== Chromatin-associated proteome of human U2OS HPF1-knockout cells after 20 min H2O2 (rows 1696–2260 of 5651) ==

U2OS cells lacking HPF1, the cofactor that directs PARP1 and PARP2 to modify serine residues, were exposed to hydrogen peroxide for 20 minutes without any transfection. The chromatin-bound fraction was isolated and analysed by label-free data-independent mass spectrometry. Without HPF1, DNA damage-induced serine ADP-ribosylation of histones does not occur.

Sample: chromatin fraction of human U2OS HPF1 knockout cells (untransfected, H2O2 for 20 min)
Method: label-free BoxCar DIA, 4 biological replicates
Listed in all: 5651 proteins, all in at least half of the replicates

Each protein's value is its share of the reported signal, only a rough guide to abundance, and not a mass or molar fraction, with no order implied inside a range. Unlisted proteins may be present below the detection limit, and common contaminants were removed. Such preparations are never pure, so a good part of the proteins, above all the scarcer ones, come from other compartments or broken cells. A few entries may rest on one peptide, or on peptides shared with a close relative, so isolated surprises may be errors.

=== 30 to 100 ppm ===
ABCE1
ABI2
ACP1
ACTR6
ADISSP
ADNP2
ADPGK
AFG3L2
AGFG1
AHNAK2
AIDA
AIMP2
AK3
ALDH5A1
AMOT
ANAPC4
ANAPC7
ANLN
APOBEC3C
APOL2
ARB2A
ARG2
ARID4A
ASH2L
ATAD2B
ATF1
ATF2
ATP1B3
ATP5MK
ATP5PD
ATP6V1A
ATP6V1B2
ATP6V1E1
ATP6V1F
AUH
AURKB
B2M
B3GLCT
BABAM2
BAG3
BCL7A
BDH1
BIRC5
BMP2K
BPTF
BRD3
BRD7
BRD8
BRI3BP
BRIX1
BRPF1/BRPF3
BRWD3/PHIP/BRWD1
BZW1
BZW2
C19orf47
C19orf53
C1D
CACYBP
CADM1
CAMK2G/CAMK2D
CAND1
CASK
CCBE1
CCDC12
CCDC134
CCDC47
CCDC59
CCSER1
CD2AP
CD2BP2
CDC20
CDC42EP1
CDK1
CDK10
CDK12
CDK2AP1
CDK9
CDYL
CEMIP2
CENPF
CENPH
CENPM
CENPO
CENPQ
CENPS
CENPU
CENPV
CFAP20
CGAS
CHCHD1
CHD1/CHD2/CHD8/…
CIR1
CLCC1
CLPP
CLPTM1
CLPX
CMC4
CNPY2
COBL
COIL
COL12A1
COLGALT2
COMMD9
COMT
COPB2
COX16
COX5A
CREB5
CRKL
CSNK1D/CSNK1E
CSNK1G1/CSNK1G3
CSNK2A2
CST3
CTBP1
CTSZ
CWC22
CWC27
CXADR
CYB5A
CYB5R1
CYP4F2
DAD1
DAP3
DARS1
DARS2
DBT
DCXR
DDX31
DDX41
DDX55
DHRS4
DHRS7
DHX33
DHX38
DIS3
DLG4/DLG1
DLGAP5
DNAJA3
DNAJB1
DNAJC13
DNAJC19
DNAJC7
DNM2/DNM1
DOCK7
DPY30
DPYSL3
DST
DSTN
ECE1
EHD4
EIF2A
EIF3F
EIF3G
EIF3J
EIF3L
EIF4E
EIF5
ELAC2
EMC8
EML4
EP400
EPB41
EPHA2
EPHB2
EPHX1
EPS8
ERBIN
ERLIN1/ERLIN2
FAM111A
FAM136A
FAM184A
FAM50A
FAM98A
FARSB
FBXO28
FDFT1
FERMT2
FKBP14
FKBP4
FLII
FNDC3B
FOXK1
FOXRED1
FRG1
FSAF1
FTSJ3
FUNDC2
GALNT2
GALNT7
GARS1
GBA1
GDI1/GDI2
GDI2
GET3
GLO1
GMPS
GNA11
GNA13
GNL2
GNS
GPAA1
GPX8
GRHPR
GSPT1
GXYLT1
HARS2
HDHD5
HIBCH
HIP1R
HIRA
HLA-A/HLA-C/HLA-B
HLA-B
HSPA13
HSPG2
HSPH1
IARS2
IDH3B
IDH3G
IFI16
IKBIP
ILVBL
INIP
INTS12
INTS14
INTS15
INTS4
INTS7
IPO5
IREB2
JADE3
JMJD1C
JPT2
JUP
KAT6A
KDM2B
KDM5A
KIAA1468
KIF23
KIF4A
KMT2B
L3HYPDH
L3MBTL2
LAMC2
LAP3
LARP7
LCOR
LEMD3
LEO1
LETM1
LGALS3
LLGL1
LMAN2
LOXL4
LSM2
LSS
LYRM4
MACF1
MACROD1
MAFF
MAGEA4
MAGI1
MAK16
MARK2
MAZ/VEZF1/PATZ1
MBD1
MBD3
MBNL1
MBOAT7
MDH1
MDK
MEAK7
MED1
MED14
MED24
MEPCE
MET/SRC
MGST2
MICALL1
MICALL2
MIDEAS
MIS18BP1
MMTAG2
MORF4L2
MRPL13
MRPL15
MRPL19
MRPL2
MRPL21
MRPL22
MRPL23
MRPL40
MRPL44
MRPL46
MRPL48
MRPL50
MRPL55
MRPS17
MRPS18A
MRPS24
MRPS26
MRPS27
MRPS31
MRPS33
MRPS7
MSH2
MSH6
MT2A/MT1G/MT1X
MTA1
MTA3
MTCH1
MTF2
MTNAP1
MYO6
MYOF
NAA15
NAP1L4
NARS2
NASP
NBN
NCK2
NCSTN
NDC80
NDUFA11
NDUFA2
NDUFA5
NDUFA9
NDUFAF7
NDUFB3
NDUFB8
NDUFV3
NECAP2
NECTIN2
NELFA
NELFCD
NFIB
NFS1
NHERF1
NHERF2
NKTR
NME2
NME4
NMT1
NOSIP
NR2C2
NRF1
NSD2
NSD3
NSMCE1
NSUN5
NTHL1
NUCB2
NUMBL
NUP210
NYAP1
OARD1
OCIAD1
OCIAD2
OLA1
ORC2
ORC4
OSBPL10
OSTC
PACSIN2
PAF1
PAGE2B/PAGE2
PAK4
PARK7
PARP12
PAXX
PC
PCGF6
PCK2
PCYOX1
PDCD10
PDPR
PDS5A
PDZRN4
PGD
PHF10
PHF20L1
PHF3
PHF6
PHLDB2
PICALM
PIP5K1A
PLBD2
PLCB3
PLEKHA7
PLXNA1
PNISR
POGLUT2
POLR1D
POMT1
PPIL2
PPIL3
PPM1D
PRC1
PRDX4
PRDX6
PRKAG1
PRKRA
PRNP
PRRC2A
PSMA1
PSMC1
PSMC3
PSMC5
PTCD3
PTK7
PTPN1
PTRH2
PVR
PWWP2A
PXDN
QKI
RAB18
RAB31/RAB22A
RAB5B
RAB8B
RAD50
RALB
RANGAP1
RAP2B/RAP2C
RBBP6
RBM12
RBM26
RBM33
RBM45
RBMS2
RCC1L
RCN2
RIOX1
RNF114
RNPC3
RP9
RPA1
RPL21
RPP38
RPS6KA3/RPS6KA1
RRAS2
RSL24D1
RSRC1
RSRC2
RTN3
S100A16
SAC3D1
SACM1L
SAMD1
SAP130
SAP30
SARS1
SARS2
SART3
SCAMP3
SCARB2
SCCPDH
SCO1
SDF4
SEC11A
SEC31A
SEC63
SEPTIN11
SFSWAP
SGPL1
SH3BP4
SHKBP1
SKIC8
SLC25A12/SLC25A13
SLC25A13
SLC25A24
SLC2A1
SLC4A1AP
SLK
SNAP23
SNTA1/SNTB2/SNTB1
SNX9
SORBS1
SP100
SPARC
SPECC1
SPEN
SPIN2A/SPIN2B
SPINDOC
SPTLC1
SQSTM1
SRBD1
SRP19
SRP68
SRPK1
SSR3
ST13
STEAP3
STX7
STXBP3
SVIL
SYF2
SYNJ2BP
TACO1
TAF10
TASOR2
TBC1D24
TBP
TBRG4
TEAD3
TICAM2/TMED7
TIMP1
TINF2
TMCO1
TMX2
TNRC18
TOX4
TPP2
TRIP6
TRMT112
TRRAP
TSFM
TSPYL5
TTLL13
TWF2
TXN
U2AF2
UBA1
UBE2L3
UBE2N
UBQLN4/UBQLN1
UBXN4
UCHL5
UFL1
UQCC1
UQCC2
UQCRB
UQCRQ
USF1
USP19
USP42
VARS1
VBP1
VIRMA
VKORC1
VMP1
VPS72
VRK3
WASF2
WDR12
WDR48
WDR76
WTAP
WWP2/ITCH/WWP1
YBX1
YME1L1
YTHDF1
YTHDF3/YTHDF1
ZC3HAV1
ZCRB1
ZFPL1
ZMYM3
ZNF318
ZNF428
ZNF512
ZNF532
ZNF579
ZNF580
ZNF592
ZNF830
ZRANB2